# Proteins of small extracellular vesicles from human DiFi colorectal cancer cells grown in a hollow-fiber bioreactor (1 to 334 of 1002)

Conditioned medium from DiFi human colorectal cancer cells grown in a 3D hollow-fiber bioreactor was first cleared of large particles. Vesicles were then collected on an iodixanol cushion and separated on an iodixanol density gradient. This sample is the small extracellular vesicle fraction from that gradient. DiFi cells carry a high-level amplification of the EGFR gene.

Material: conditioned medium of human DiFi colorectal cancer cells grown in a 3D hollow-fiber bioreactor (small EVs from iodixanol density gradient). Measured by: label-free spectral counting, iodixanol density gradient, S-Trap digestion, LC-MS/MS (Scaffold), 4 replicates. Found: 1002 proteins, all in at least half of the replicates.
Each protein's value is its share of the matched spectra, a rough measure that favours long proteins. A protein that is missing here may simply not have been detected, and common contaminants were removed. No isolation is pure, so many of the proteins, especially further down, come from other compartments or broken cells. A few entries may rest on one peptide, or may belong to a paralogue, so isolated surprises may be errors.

Gene name	Protein id	Abundance (ppm)	Found in
DPEP1	P16444	70000	4/4
EGFR	P00533	55000	4/4
ITGB4	P16144	24000	4/4
ITGA6	P23229	17000	4/4
MME	P08473	16000	4/4
MUC13	Q9H3R2	14000	4/4
TSPAN8	P19075	10000	4/4
ATP1A1	P05023	10000	4/4
SLC12A2	P55011	9100	4/4
RPS27A	P62979	7600	4/4
EPCAM	P16422	7400	4/4
PDCD6IP	Q8WUM4	6600	4/4
ITGB1	P05556	6300	4/4
CD9	P21926	6200	4/4
ANXA2	P07355	6100	4/4
PROM1	O43490	6000	4/4
ITGAV	P06756	5900	4/4
ACTB	P60709	5900	4/4
CASK	O14936	5500	4/4
SDCBP	O00560	5200	4/4
ITGA2	P17301	4800	4/4
SLC1A5	Q15758	4700	4/4
NT5E	P21589	4500	4/4
CAPN5	O15484	4100	4/4
EPS8L3	Q8TE67	4000	4/4
PLXNB2	O15031	4000	4/4
DIP2B	Q9P265	3800	4/4
LANCL2	Q9NS86	3800	4/4
EPHB2	P29323	3800	4/4
GPI	P06744	3700	4/4
PTGFRN	Q9P2B2	3700	4/4
ERBB2	P04626	3700	4/4
ADAM10	O14672	3600	4/4
FARP1	Q9Y4F1	3600	4/4
NOTCH1	P46531	3600	4/4
HSPA8	P11142	3500	4/4
YWHAZ	P63104	3500	4/4
HSPA1A	P0DMV8	3400	4/4
MELTF	P08582	3300	4/4
PTPRF	P10586	3100	4/4
ANXA4	P09525	3100	4/4
DPP4	P27487	3100	4/4
AP2B1	P63010	3100	4/4
RHOA	P61586	2900	4/4
GRB2	P62993	2900	4/4
LSR	Q86X29	2900	4/4
PKM	P14618	2800	4/4
HSP90AA1	P07900	2800	4/4
LGALS4	P56470	2800	4/4
ITGB5	P18084	2800	4/4
PTK7	Q13308	2800	4/4
EPHB3	P54753	2800	4/4
LLGL2	Q6P1M3	2700	4/4
ENO1	P06733	2700	4/4
DLG1	Q12959	2700	4/4
BROX	Q5VW32	2700	4/4
HSP90AB1	P08238	2700	4/4
SLC3A2	P08195	2700	4/4
EZR	P15311	2600	4/4
ACTN4	O43707	2600	4/4
CNP	P09543	2600	4/4
SLC44A1	Q8WWI5	2600	4/4
SCRIB	Q14160	2600	4/4
GNAS	Q5JWF2	2600	4/4
YWHAB	P31946	2600	4/4
YWHAE	P62258	2600	4/4
MFGE8	Q08431	2500	4/4
SH3BP4	Q9P0V3	2500	4/4
IQGAP1	P46940	2500	4/4
MACC1	Q6ZN28	2500	4/4
MYO1C	O00159	2500	4/4
GNAI2	P04899	2400	4/4
IST1	P53990	2400	4/4
PKP3	Q9Y446	2400	4/4
ACTC1	P68032	2400	4/4
GDI2	P50395	2400	4/4
ANXA3	P12429	2400	4/4
TJP2	Q9UDY2	2400	4/4
GNB2	P62879	2400	4/4
MYO1D	O94832	2400	4/4
MYO15B	Q96JP2	2400	4/4
EEF1A1	P68104	2400	4/4
YES1	P07947	2300	4/4
EHD4	Q9H223	2300	4/4
PPIA	P62937	2300	4/4
EHD1	Q9H4M9	2300	4/4
GNAI3	P08754	2300	4/4
POTEE	Q6S8J3	2300	4/4
GNB1	P62873	2200	4/4
SLC2A1	P11166	2200	4/4
MYO1B	O43795	2200	4/4
FABP1	P07148	2200	4/4
ALDH1A1	P00352	2200	4/4
CYFIP1	Q7L576	2200	4/4
PTPRA	P18433	2100	4/4
CLDN3	O15551	2100	4/4
BSG	P35613	2100	4/4
CDCP1	Q9H5V8	2100	4/4
PGK1	P00558	2100	4/4
ANXA13	P27216	2100	4/4
LYN	P07948	2100	4/4
FASN	P49327	2100	4/4
ADGRE5	P48960	2100	4/4
ARRDC1	Q8N5I2	2100	4/4
RHOC	P08134	2000	4/4
DMD	P11532	2000	4/4
TLN1	Q9Y490	2000	4/4
ALDOA	P04075	2000	4/4
AP2A1	O95782	2000	4/4
EEF2	P13639	2000	4/4
CEACAM5	P06731	2000	4/4
CLDN1	O95832	2000	4/4
GAPDH	P04406	2000	4/4
ARF3	P61204	2000	4/4
TKT	P29401	2000	4/4
EPB41L2	O43491	2000	4/4
SNTB1	Q13884	2000	4/4
FERMT1	Q9BQL6	2000	4/4
NDRG1	Q92597	1900	4/4
EPHB4	P54760	1900	4/4
YWHAG	P61981	1900	4/4
ATP2B1	P20020	1900	4/4
VIL1	P09327	1900	4/4
GNAI1	P63096	1900	4/4
F11R	Q9Y624	1900	4/4
SLC1A4	P43007	1900	4/4
YWHAQ	P27348	1900	4/4
GIPC1	O14908	1900	4/4
RAP2B	P61225	1900	4/4
LDHA	P00338	1900	4/4
PLXNB1	O43157	1800	4/4
TUBB	P07437	1800	4/4
CAPN7	Q9Y6W3	1800	4/4
EPS8	Q12929	1800	4/4
SLC12A7	Q9Y666	1800	4/4
ATP1B1	P05026	1800	4/4
ANXA6	P08133	1800	4/4
JUP	P14923	1800	4/4
CDC42	P60953	1800	4/4
TXNIP	Q9H3M7	1700	4/4
PPP1CA	P62136	1700	4/4
SLC16A1	P53985	1700	4/4
TUBB4B	P68371	1700	4/4
PKP2	Q99959	1700	4/4
NCKAP1	Q9Y2A7	1700	4/4
ATP2B4	P23634	1700	4/4
FAM171A1	Q5VUB5	1700	4/4
GPA33	Q99795	1700	4/4
ST14	Q9Y5Y6	1700	4/4
RAP2A	P10114	1600	4/4
MINK1	Q8N4C8	1600	4/4
IGF1R	P08069	1600	4/4
RALA	P11233	1600	4/4
RALB	P11234	1600	4/4
CLDN7	O95471	1600	4/4
TSPAN6	O43657	1600	4/4
PPP1CB	P62140	1600	4/4
PPP1CC	P36873	1600	4/4
ANXA11	P50995	1600	4/4
LGALS3	P17931	1600	4/4
CXADR	P78310	1500	4/4
RAB7A	P51149	1500	4/4
TSG101	Q99816	1500	4/4
SRC	P12931	1500	4/4
CD81	P60033	1500	4/4
VAV3	Q9UKW4	1500	4/4
RAC1	P63000	1500	4/4
JAK1	P23458	1500	4/4
TPI1	P60174	1500	4/4
RAP1B	P61224	1400	4/4
CD44	P16070	1400	4/4
SCARB2	Q14108	1400	4/4
CTNNB1	P35222	1400	4/4
LIN7C	Q9NUP9	1400	4/4
VCP	P55072	1400	4/4
CPNE3	O75131	1400	4/4
TUBA1B	P68363	1400	4/4
NIBAN2	Q96TA1	1400	4/4
BAIAP2	Q9UQB8	1400	4/4
FARP2	O94887	1400	4/4
PKP4	Q99569	1400	4/4
YWHAH	Q04917	1400	4/4
RAP2C	Q9Y3L5	1400	4/4
CEMIP2	Q9UHN6	1400	4/4
FLOT2	Q14254	1400	4/4
IGSF8	Q969P0	1400	4/4
SFN	P31947	1400	4/4
DIP2A	Q14689	1400	4/4
RHBDF2	Q6PJF5	1400	4/4
MVB12B	Q9H7P6	1400	4/4
ITGB6	P18564	1400	4/4
SLC44A2	Q8IWA5	1400	4/4
CFL1	P23528	1300	4/4
VPS4B	O75351	1300	4/4
H4C1	P62805	1300	4/4
ENPP1	P22413	1300	4/4
RAB1A	P62820	1300	4/4
FLOT1	O75955	1300	4/4
PRDX5	P30044	1300	4/4
EPB41L4B	Q9H329	1300	4/4
TUBA1A	Q71U36	1300	4/4
PLXNA2	O75051	1300	4/4
RAP1A	P62834	1200	4/4
ENTPD2	Q9Y5L3	1200	4/4
RAB5C	P51148	1200	4/4
PTPRJ	Q12913	1200	4/4
FYN	P06241	1200	4/4
CD46	P15529	1200	4/4
RRAS	P10301	1200	4/4
CLTC	Q00610	1200	4/4
ANXA7	P20073	1200	4/4
ITGA3	P26006	1200	4/4
AFDN	P55196	1200	4/4
AP2A2	O94973	1200	4/4
ACTN1	P12814	1200	4/4
ARF6	P62330	1200	4/4
GNA11	P29992	1200	4/4
GPRC5A	Q8NFJ5	1200	4/4
ANKH	Q9HCJ1	1200	4/4
ATP1B3	P54709	1200	4/4
AP1B1	Q10567	1200	4/4
SLC29A1	Q99808	1200	4/4
VPS28	Q9UK41	1200	4/4
PLCB3	Q01970	1200	4/4
TUBA4A	P68366	1200	3/4
ITGA5	P08648	1100	4/4
DTX2	Q86UW9	1100	4/4
ABCC3	O15438	1100	4/4
CTNND1	O60716	1100	4/4
IDH1	O75874	1100	4/4
PLCD1	P51178	1100	4/4
RAB35	Q15286	1100	4/4
SHC1	P29353	1100	4/4
CPNE1	Q99829	1100	4/4
MYO6	Q9UM54	1100	4/4
PFN1	P07737	1100	4/4
EPHA2	P29317	1100	4/4
STXBP3	O00186	1100	4/4
VPS37B	Q9H9H4	1000	4/4
CDC42BPB	Q9Y5S2	1000	4/4
ADAM9	Q13443	1000	4/4
EPB41L5	Q9HCM4	1000	4/4
RHOG	P84095	1000	4/4
GNA13	Q14344	1000	4/4
ACE2	Q9BYF1	1000	4/4
ARF5	P84085	1000	4/4
EPB41L1	Q9H4G0	1000	4/4
PLCD3	Q8N3E9	1000	4/4
LDHB	P07195	1000	4/4
ERBB3	P21860	1000	4/4
TTYH3	Q9C0H2	1000	4/4
RAB1B	Q9H0U4	1000	4/4
ATP8B1	O43520	1000	4/4
MYH9	P35579	990	4/4
ARF4	P18085	980	4/4
CEACAM6	P40199	980	4/4
MUC2	Q02817	980	4/4
PDIA3	P30101	980	4/4
LGALS3BP	Q08380	980	4/4
NCSTN	Q92542	970	4/4
CEACAM1	P13688	970	4/4
CD151	P48509	970	4/4
CIB1	Q99828	970	4/4
LNPEP	Q9UIQ6	970	4/4
CD63	P08962	970	4/4
ADAM17	P78536	970	4/4
CHMP5	Q9NZZ3	950	4/4
NRAS	P01111	940	4/4
LAMP1	P11279	940	4/4
MST1R	Q04912	940	4/4
RHOB	P62745	940	4/4
SDCBP2	Q9H190	940	4/4
DSG2	Q14126	940	4/4
ECE1	P42892	940	4/4
FTL	P02792	930	4/4
INSR	P06213	930	4/4
PLEK2	Q9NYT0	930	4/4
CHMP2A	O43633	930	4/4
CA12	O43570	910	4/4
SERINC5	Q86VE9	910	4/4
SEPTIN2	Q15019	910	4/4
HSPH1	Q92598	900	4/4
ACTBL2	Q562R1	900	4/4
CLIC1	O00299	900	4/4
DDAH1	O94760	900	4/4
MET	P08581	890	4/4
PTPRD	P23468	890	4/4
VCL	P18206	890	4/4
LRRC1	Q9BTT6	890	4/4
PDIA4	P13667	860	4/4
TAGLN2	P37802	850	4/4
EFNB1	P98172	850	4/4
PRDX1	Q06830	840	4/4
SCARB1	Q8WTV0	840	4/4
GNAQ	P50148	830	4/4
AKR1C3	P42330	820	4/4
DLG3	Q92796	820	4/4
CD59	P13987	810	4/4
PDCD6	O75340	810	4/4
CDH17	Q12864	810	4/4
EEF1G	P26641	800	4/4
SEPTIN7	Q16181	800	4/4
CALR	P27797	800	4/4
BAIAP2L1	Q9UHR4	800	4/4
PEBP1	P30086	790	4/4
FABP5	Q01469	780	4/4
GGH	Q92820	780	4/4
ABCC1	P33527	780	4/4
GRB7	Q14451	780	4/4
AHCY	P23526	780	4/4
CLDN4	O14493	780	4/4
TMPRSS4	Q9NRS4	780	4/4
GSN	P06396	780	4/4
PLXNA1	Q9UIW2	770	4/4
CAPN1	P07384	770	4/4
TSPAN14	Q8NG11	760	4/4
PTPRK	Q15262	760	4/4
KRAS	P01116	760	4/4
STX4	Q12846	760	4/4
SNX33	Q8WV41	760	4/4
TSPAN15	O95858	760	4/4
ATIC	P31939	750	4/4
GDI1	P31150	750	3/4
PLCG1	P19174	740	4/4
RUVBL1	Q9Y265	740	4/4
FOLR1	P15328	740	4/4
DDAH2	O95865	740	4/4
CD55	P08174	740	4/4
RAB10	P61026	740	4/4
ANXA5	P08758	740	4/4
SLC7A1	P30825	740	4/4
H2BC21	Q16778	740	4/4
TNIK	Q9UKE5	720	4/4
NPC1	O15118	720	4/4

The list looks like a classic exosome-type vesicle preparation. It contains the tetraspanins CD9 and TSPAN8, the ESCRT-associated protein ALIX (PDCD6IP), syntenin-1 (SDCBP) and several integrins. EGFR ranks second, in line with its amplification in this line, and epithelial and intestinal surface proteins such as EPCAM, MUC13, prominin-1 and dipeptidase 1 are prominent.